## Clostridioides difficile guaA GMP synthase [glutamine-hydrolyzing]

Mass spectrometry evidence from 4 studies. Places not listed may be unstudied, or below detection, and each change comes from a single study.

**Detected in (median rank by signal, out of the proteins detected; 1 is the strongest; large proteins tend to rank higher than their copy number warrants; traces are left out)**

spores [no. 68 of 1100 (1 study)]
cultured cells (Clostridioides difficile with Agathobacter rectalis) [no. 150 of 1700 (1 study)]
cultured cells [no. 190 of 1600 (3 studies, 140 to 290)]

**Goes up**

co-culture with Agathobacter rectalis vs mono-culture, in Clostridioides difficile 630 grown anaerobically in mGAM medium: 2.4× (n=4)